== LOC100788278 Methanethiol oxidase in Glycine max [I1LN34] ==

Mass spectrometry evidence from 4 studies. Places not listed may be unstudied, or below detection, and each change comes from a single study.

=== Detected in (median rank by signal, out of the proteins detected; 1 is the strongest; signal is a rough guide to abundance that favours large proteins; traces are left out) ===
• leaf	rank 1100 of 7200 (1 study)
• root	rank 1000 of 5500 (1 study)
• seed	rank 920 of 3500 (1 study)
• radicle	rank 1700 of 3100 (1 study)